== Os06g0196900 Chaperonin, Oryza sativa ==

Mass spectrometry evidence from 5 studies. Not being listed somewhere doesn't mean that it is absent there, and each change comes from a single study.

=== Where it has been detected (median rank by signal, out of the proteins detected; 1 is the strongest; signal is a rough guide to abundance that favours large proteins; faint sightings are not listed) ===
shoot — rank 280 of 4300 (1 study)
shoot (Oryza sativa with Rhizoctonia solani) — rank 280 of 4300 (1 study)
cultured cells — rank 250 of 1900 (1 study)
leaf (Oryza sativa with Schizotetranychus oryzae) — rank 180 of 510 (1 study)
leaf — rank 770 of 3300 (2 studies, 180 to 1400)

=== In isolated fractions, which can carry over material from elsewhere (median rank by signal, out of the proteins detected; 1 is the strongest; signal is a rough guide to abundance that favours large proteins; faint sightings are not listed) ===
mature grain, starch granules — rank 230 of 1200 (1 study)